**rlmE Ribosomal RNA large subunit methyltransferase E in Zymomonas mobilis**

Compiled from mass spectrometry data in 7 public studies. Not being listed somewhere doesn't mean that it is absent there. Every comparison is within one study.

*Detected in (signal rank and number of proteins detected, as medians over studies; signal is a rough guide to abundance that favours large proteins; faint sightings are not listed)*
* cultured cells: rank 920 of 1500 (7 studies, 630 to 960)

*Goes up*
* sucrose-adapted growth vs glucose growth [extracellular fraction (culture supernatant) of Zymomonas mobilis ZM4 expressing Caulobacter crescentus glycosyl hydrolase GH3]: 1.6× (n=3)
* 100% hydrolysate vs minimal medium [Zymomonas mobilis ZM4 cultures grown anaerobically]: 1.6× (n=3)